Etoposide-induced protein 2.4 homolog (Ei24), Rattus norvegicus

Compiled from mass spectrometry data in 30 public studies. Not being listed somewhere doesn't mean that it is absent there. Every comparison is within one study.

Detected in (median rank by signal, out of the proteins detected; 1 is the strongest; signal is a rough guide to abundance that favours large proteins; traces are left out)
- lung  no. 1800 of 6400 (2 studies, 1700 to 1900)
- INS-1E cells  no. 2400 of 10000 (1 study)
- kidney  no. 2100 of 5100 (4 studies, 1700 to 2500)
- prostate  no. 1900 of 3900 (1 study)
- liver  no. 1800 of 3500 (9 studies, middle half 1000 to 2100)
- oligodendrocyte precursor cells  no. 1900 of 3400 (1 study)
- medial amygdala  no. 2300 of 4500 (1 study)
- INS-1 832/13 cells  no. 2200 of 3200 (1 study)
- NR8383 cells  no. 3100 of 6000 (1 study)
- hippocampus  no. 3700 of 8000 (3 studies, 3200 to 5100)
- heart  no. 3300 of 6400 (3 studies, 3100 to 3900)
- spinal cord  no. 3200 of 5500 (2 studies, 2800 to 3600)
- INS-1 cells  no. 3200 of 5000 (1 study)
- cultured neuronal cells  no. 3700 of 6300 (1 study)
- bone marrow mesenchymal stromal cells  no. 4100 of 7300 (1 study)
- kidney tubules  no. 3700 of 5900 (1 study)
- frontal cortex  no. 4000 of 6700 (1 study)
- glomerulus  no. 4000 of 6200 (1 study)

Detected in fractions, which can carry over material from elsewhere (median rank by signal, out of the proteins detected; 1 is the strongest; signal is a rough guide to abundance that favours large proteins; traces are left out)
- INS-1E cells, membranes  no. 870 of 9300 (1 study)

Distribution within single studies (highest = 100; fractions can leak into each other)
- liver 100, lung 23, kidney 20, brain 20, down to spleen 16
- fractions of INS-1E cells: membranes 100, whole 27, nucleus 15, cytoplasm 1

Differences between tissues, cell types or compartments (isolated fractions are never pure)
- cytoplasm vs total lysate, in Rattus norvegicus INS-1E cells: 49× lower (n=3)
- membrane fraction vs total lysate, in Rattus norvegicus INS-1E cells: 2.9× higher (n=3)
- nucleus vs total lysate, in Rattus norvegicus INS-1E cells: 1.9× lower (n=3)
- liver vs brain, in Rattus norvegicus: 4.5× higher (n=8, technical repeats)
- testis vs liver, both fresh frozen, in Rattus norvegicus: 5× lower (n=4)

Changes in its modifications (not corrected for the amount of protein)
- S320 phosphorylation (Q4KM77): aripiprazole vs untreated, in differentiated rat L6 myotubes: quantified only in aripiprazole (n=4)
- S326 and/or S330 phosphorylation (Q4KM77): aripiprazole vs untreated, in differentiated rat L6 myotubes: 1.6× lower (n=4)